**Homo sapiens Tumor necrosis factor receptor superfamily member 5 (CD40) [P25942]**

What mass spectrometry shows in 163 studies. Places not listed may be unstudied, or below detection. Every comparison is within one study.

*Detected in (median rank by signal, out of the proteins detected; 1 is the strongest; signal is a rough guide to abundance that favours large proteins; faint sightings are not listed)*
* mature monocyte-derived dendritic cells (Homo sapiens with human herpesvirus 2); rank 340 of 3800 (1 study)
* monocyte-derived mature dendritic cells (Homo sapiens with Human alphaherpesvirus 2); rank 360 of 3900 (1 study)
* mature monocyte-derived dendritic cells (Homo sapiens with human herpesvirus 1); rank 380 of 3800 (1 study)
* monocyte-derived mature dendritic cells (Homo sapiens with Human alphaherpesvirus 1); rank 420 of 3900 (1 study)
* mature monocyte-derived dendritic cells; rank 430 of 3800 (1 study)
* monocyte-derived mature dendritic cells; rank 440 of 3900 (1 study)
* HUVEC-CS cells; rank 980 of 5900 (1 study)
* BT40 cells; rank 880 of 4600 (1 study)
* urine; rank 620 of 1500 (5 studies, 310 to 1200)
* platelets; rank 980 of 3500 (2 studies, 500 to 1500)
* SU.86.86 cells; rank 1500 of 7900 (1 study)
* macrophages; rank 1100 of 3600 (2 studies, 580 to 1700)
* microglia; rank 1600 of 7200 (1 study)
* iPSC-derived macrophages; rank 1500 of 5300 (3 studies, 1400 to 1700)
* thoracic aorta; rank 1800 of 6800 (1 study)
* monocyte-derived dendritic cells; rank 1000 of 2100 (1 study)
* HK-2 cells (Homo sapiens with Severe acute respiratory syndrome coronavirus 2); rank 1500 of 4300 (1 study)
* HMC3 cells; rank 2100 of 8100 (2 studies, 780 to 3400)
* circulating osteoprogenitor cells; rank 1300 of 2900 (1 study)
* monocyte-derived macrophages; rank 1600 of 4300 (7 studies, 160 to 4200)
* C-28/I2 cells; rank 1600 of 3800 (1 study)
* low-grade serous ovarian carcinoma cell lines; rank 2000 of 5500 (1 study)
* iPSC-derived microglia; rank 1900 of 4800 (4 studies, 750 to 3400)
* EBC-1 cells; rank 2000 of 5000 (2 studies, 1300 to 2600)
* RCC4 cells; rank 2200 of 6300 (1 study)
* pleura; rank 2100 of 5500 (1 study)
* blood platelets; rank 1600 of 3000 (2 studies, 1200 to 2100)
* lymphoblastoid cells; rank 1600 of 2700 (1 study)
* blood; rank 1800 of 3400 (1 study)
* SW1990 cells; rank 2800 of 7000 (1 study)
* aortic valve; rank 2100 of 3800 (1 study)
* amniotic fluid cells; rank 1700 of 2700 (1 study)
* endothelial colony forming cells; rank 3100 of 8300 (1 study)
* H441 cells; rank 3000 of 7600 (3 studies, 2000 to 3700)
* LPS141 cells; rank 2800 of 6600 (1 study)
* U2OS cells; rank 2700 of 5800 (8 studies, middle half 1600 to 3400)
* KYSE-270 cells; rank 3200 of 8300 (1 study)
* SD-1 cells; rank 2700 of 5700 (1 study)
* ACHN cells; rank 2200 of 3400 (1 study)
* THP-1 macrophages; rank 2700 of 5200 (4 studies, 1200 to 3400)
* tonsil; rank 2600 of 5000 (1 study)
* liver; rank 2900 of 5800 (4 studies, 2700 to 5500)
* 3D bone model; rank 2200 of 3300 (1 study)
* brain microvascular endothelial cells; rank 2800 of 5300 (1 study)
* placenta barrier model; rank 3200 of 7000 (1 study)
* bone marrow plasma cells; rank 2700 of 4900 (2 studies, 2300 to 3200)
* breast; rank 3300 of 7300 (1 study)
* blood outgrowth endothelial cells; rank 3700 of 8300 (1 study)
* head and neck squamous cell carcinoma tumor; rank 3900 of 9200 (1 study)
* proximal tubular epithelial cells; rank 3300 of 6400 (1 study)
* Ramos cells; rank 2800 of 4500 (3 studies, 2000 to 3900)
* A431 cells; rank 3700 of 8000 (2 studies, 3300 to 4100)
* MDA-MB-231 cells; rank 4000 of 9300 (5 studies, 1000 to 6400)
* skin; rank 3100 of 5400 (1 study)
* T2 cells; rank 2900 of 4700 (1 study)
* LX-2 cells; rank 3600 of 7300 (2 studies, 3500 to 3700)
* K029A cells; rank 3500 of 6600 (1 study)
* aortic endothelial cells; rank 4100 of 8600 (1 study)
* DKFZ-BT40 cells; rank 3300 of 5600 (1 study)
* JeKo-1 cells; rank 3300 of 5500 (1 study)
* Burkitt lymphoma tumor; rank 3100 of 4900 (1 study)
* kidney endothelial cells; rank 4200 of 8500 (1 study)
* lung endothelial cells; rank 4200 of 8500 (1 study)
* RC-K8 cells; rank 4100 of 7800 (1 study)
* cardiac endothelial cells; rank 4300 of 8400 (1 study)
* colon; rank 3200 of 4800 (1 study)
* AML cells; rank 3900 of 6600 (1 study)
* A549 cells (Homo sapiens with Influenza A virus); rank 4400 of 8600 (1 study)
* hepatocytes; rank 3500 of 5200 (1 study)
* renal proximal tubular epithelial cells (Homo sapiens with BK polyomavirus); rank 4200 of 7500 (1 study)
* ovarian tumor; rank 4600 of 8900 (1 study)
* lung; rank 4800 of 9800 (2 studies, 4500 to 5200)
* renal proximal tubular epithelial cells; rank 4300 of 7500 (1 study)
* liver endothelial cells; rank 4600 of 8400 (1 study)
* A-498 cells; rank 4400 of 7400 (1 study)
* MEG-01 cells; rank 4400 of 7300 (2 studies, 3900 to 4900)
* induced pluripotent stem cells; rank 4600 of 7900 (2 studies, 4000 to 5100)
* synovial membrane; rank 4400 of 7000 (1 study)
* UT-7 cells; rank 4100 of 5900 (1 study)
* colorectal tumor; rank 5300 of 10000 (1 study)
* liver sinusoidal endothelial cells; rank 4400 of 6800 (1 study)
* PANC-1 cells; rank 4600 of 7200 (2 studies, 4500 to 4700)
* brain endothelial cells; rank 5000 of 8500 (1 study)
* BT-20 cells; rank 5000 of 8100 (1 study)
* HCT116 cells; rank 5000 of 8300 (7 studies, 2700 to 6700)
* N/TERT-1 keratinocytes; rank 4600 of 6900 (1 study)
* SNU-C5 cells; rank 5000 of 8000 (1 study)
* NCI-H1975 cells; rank 5000 of 7900 (1 study)
* embryoid bodies; rank 5500 of 9500 (1 study)
* HFFF-TERT fibroblasts (Homo sapiens with human cytomegalovirus); rank 4900 of 7300 (1 study)
* U937 cells; rank 4900 of 7300 (1 study)
* SNU-C5 cells (Homo sapiens with Escherichia coli); rank 5500 of 9100 (1 study)
* OCI-Ly1 cells; rank 5200 of 7900 (1 study)
* cultured cancer cells; rank 5400 of 8300 (1 study)
* kidney tubular epithelial cells; rank 6400 of 9200 (1 study)

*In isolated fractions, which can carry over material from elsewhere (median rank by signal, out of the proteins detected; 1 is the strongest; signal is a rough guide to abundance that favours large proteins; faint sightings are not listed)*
* BJAB cells, cell surface; rank 38 of 940 (1 study)
* EBV B lymphoblastoid cells, cell surface; rank 94 of 2700 (1 study)
* B cells, cell surface (Homo sapiens with Human gammaherpesvirus 4); rank 41 of 410 (1 study)
* B cells, cell surface; rank 50 of 380 (1 study)
* N/TERT keratinocytes, cell surface; rank 310 of 2800 (1 study)
* CD138+ myeloma plasma cells, cell surface; rank 140 of 510 (1 study)
* myeloma plasma cells, cell surface; rank 360 of 2000 (1 study)
* pancreatic cancer cell lines, cell surface; rank 580 of 3600 (1 study)
* REH cells, cell surface; rank 490 of 2300 (1 study)
* T128 cells, cell surface; rank 570 of 2800 (1 study)
* plasma cells, cell surface; rank 720 of 3500 (1 study)
* MDA-MB-231 cells, extracellular vesicles; rank 600 of 2100 (1 study)

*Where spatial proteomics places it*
* plasma membrane; U2OS cells, HEK293 cells

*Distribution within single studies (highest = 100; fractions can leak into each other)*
* kidney cancer cell lines 100, pancreas cancer cell lines 85, thyroid cancer cells 59, endometrium cancer cell lines 46, down to soft tissue cancer cell lines 5
* BT-20 cells 100, T47D cells 30, HCC1419 cells 21, CAL-51 cells 19, down to MCF7 cells 9
* EBV B lymphoblastoid cells cell surface 100, REH cells cell surface 11, RS4;11 cells cell surface 2
* SD-1 cells 100, UT-7 cells 74, RS4;11 cells 50, SKM-1 cells 31
* COG-LL-356h cells 100, CCRF-SB cells 68, MN-60 cells 23, COG-LL-355h cells 19, down to DND-41 cells 3
* SU.86.86 cells 100, KYSE-270 cells 25
* U2OS cells 100, HCT116 cells 23, HEK293T cells 5, RPE1 cells 2
* A431 cells 100, NCI-H1975 cells 37, LPS141 cells 28, BLM cells 11, down to SK-MEL-2 cells 10
* SW1990 cells 100, PANC-1 cells 15
* fractions of MDA-MB-231 cells: motile vesicles 100, large extracellular vesicles 64, blebbisomes 44, small extracellular vesicles 22

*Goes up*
* nsp15 H235A EndoU mutant vs wild-type SARS-CoV-2 (72 h), in human stem cell-derived lung alveolar type II epithelial cells: quantified only in H235A 72h (n=3)
* nsp15 K290A EndoU mutant vs wild-type SARS-CoV-2 (72 h), in human stem cell-derived lung alveolar type II epithelial cells: quantified only in K290A 72h (n=3)
* TGS1 knockdown vs control shRNA, in human acute myeloid leukaemia cells: 1.5-fold (n=3)
* IFNα2a vs untreated, in cell surface-enriched proteins from primary human CD14+ monocytes cultured overnight: 2-fold (n=5)
* 96 h after BCR stimulation vs before stimulation, in primary chronic lymphocytic leukemia B cells from peripheral blood of patients, cultured ex vivo: 2.6-fold (n=6)
* IFNγ plus LPS (48 h) vs untreated, in macrophages differentiated from human induced pluripotent stem cells: quantified only in M1 IFNγ+LPS (n=3)
* IFNγ plus LPS vs IL-4 (48 h), in macrophages differentiated from human induced pluripotent stem cells: 17-fold (n=3)
* apical-out suspension culture vs Matrigel culture, both in differentiation medium for 6 days, in human jejunal enteroids derived from adult stem cells: 2.7-fold (n=4)
* palbociclib (7 days) vs DMSO, in serum-containing medium, in human MDA-MB-231 breast cancer cells: 1.6-fold (n=2)
* palbociclib (7 days) vs DMSO, serum-free medium for the last 24 h, in human MDA-MB-231 breast cancer cells: 1.5-fold (n=3)
* LPS (1 h) vs untreated, in human monocyte-derived dendritic cells differentiated in culture from blood monocytes: 3.4-fold (n=5)
* LPS (4 h) vs untreated, in human monocyte-derived dendritic cells differentiated in culture from blood monocytes: 2.3-fold (n=5)
* interferon gamma (M1 polarisation) vs M-CSF-only control, in surface proteins of human monocyte-derived macrophages differentiated in culture from CD14+ blood monocytes: 2.1-fold (n=2)
* M1 polarization (LPS + IFN-gamma) vs M2 polarization (IL-4 + IL-13), in in vitro polarized macrophages derived from blood monocytes of healthy donors: 3-fold (n=3)
* IFN-γ (48 h) vs no IFN-γ, both with PTP4A1 siRNA, in human NCI-H1944 lung adenocarcinoma cells: 1.4-fold (n=3)
* IFNγ priming vs no priming, both infected with EPEC-0 for 2 h, in human SNU-C5 colorectal cancer cells: 1.7-fold (n=2)
* IFNγ priming vs no priming, both infected with EPEC-1 for 2 h, in human SNU-C5 colorectal cancer cells: 1.7-fold (n=2)
* LPS (100 ng/ml, 8 h) vs unstimulated, in PMA-differentiated human THP-1 cells expressing dCas9-KRAB (CRISPRi): 2.1-fold (n=6)
* MVA infection (12 h) vs mock-infected (12 h), in PMA-differentiated human THP-1 macrophages: 1.5-fold (n=2)
* heat-inactivated MVA (12 h) vs mock-infected (12 h), in PMA-differentiated human THP-1 macrophages: 2.2-fold (n=2)
* LPS + IFNγ (48 h) vs PBS control, in PMA-differentiated human THP-1 macrophages: 32-fold (n=4)
* PMA-differentiated M0 macrophages vs undifferentiated THP-1 monocytes, in PMA-differentiated human THP-1 macrophages vs human THP-1 cells: 2.7-fold (n=3)
* M1-like polarization (IFN-gamma + LPS) vs M0 macrophages, in PMA-differentiated human THP-1 macrophages: 2.8-fold (n=3)
* H2O2 (60 min) vs untreated, in chromatin fraction of human U2OS cells: 1.8-fold (n=4)

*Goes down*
* development group (neonates and infants) vs children and adults, in brain microvessels isolated from post-mortem human cortex: 4.3-fold (n=10)
* embryoid bodies vs iPSCs, in embryoid bodies differentiated from human hi12 iPSCs vs human hi12 induced pluripotent stem cells: 1.6-fold (n=3)
* embryoid body differentiation vs undifferentiated stem cells, in embryoid bodies differentiated from human H9 embryonic stem cells vs human H9 embryonic stem cells: 1.4-fold (n=3)
* embryoid body differentiation vs undifferentiated stem cells, in embryoid bodies differentiated from human HS980 embryonic stem cells vs human HS980 embryonic stem cells: 1.5-fold (n=3)
* induced hepatocytes vs iPSCs, both control, in induced hepatocytes differentiated from human iPSCs in culture vs human induced pluripotent stem cells: quantified only in iPSC control (n=5)
* iPSC 201B7 vs parental dermal fibroblasts, in human induced pluripotent stem cells 201B7 vs human dermal fibroblasts HDF1388 in culture: 3.1-fold (n=3)
* chronic BRAF-inhibitor resistant vs parental, both DMSO-treated, in human K029A melanoma cells: 6.4-fold (n=3)
* M2a vs M1 polarization, both in 2D culture, in human macrophages cultured on type I collagen: 4-fold (n=2)
* M2a (M-CSF, then IL-4 and IL-13) vs M1 (GM-CSF, then LPS and IFN-γ), in primary human monocyte-derived macrophages differentiated in vitro from blood CD14+ monocytes: 19-fold (n=4)
* M2c (M-CSF, then IL-10) vs M1 (GM-CSF, then LPS and IFN-γ), in primary human monocyte-derived macrophages differentiated in vitro from blood CD14+ monocytes: 54-fold (n=4)
* metformin vs no metformin, both with IFN-gamma, in human monocyte-derived macrophages: 1.6-fold (n=8)
* KANSL2 overexpression vs empty-vector control, in human NCI-H929 multiple myeloma cells: 1.8-fold (n=4)
* 100 nM IMP1088 for 18 h vs DMSO, in membrane proteins enriched by Triton X-114 phase separation from human P493-6 cells: 2.1-fold (n=4)

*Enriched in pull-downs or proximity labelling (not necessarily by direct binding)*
* anti-PD-L1 proximity biotinylation pull-down vs IgG1 isotype control, in streptavidin pull-downs of surface proximity-biotinylated proteins from human BLM melanoma cells: 4-fold (n=3)

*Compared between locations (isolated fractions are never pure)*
* isolated cerebral vessels vs bulk cortical tissue, in cortical brain tissue of healthy adult humans: 8.4-fold higher (n=4)
* MoVes vs small EVs, in extracellular vesicles from human MDA-MB-231 breast cancer cells: 4.7-fold higher (n=3)
* RS4;11 B-ALL cells vs EBV B lymphoblastoid cells, in Homo sapiens cell surface: 29-fold lower (n=3)

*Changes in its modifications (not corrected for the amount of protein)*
* S272 phosphorylation (P25942): 30 min anti-IgM stimulation vs unstimulated, both with DMSO solvent, in human BL-2 Burkitt lymphoma cells: 1.7-fold higher (n=2)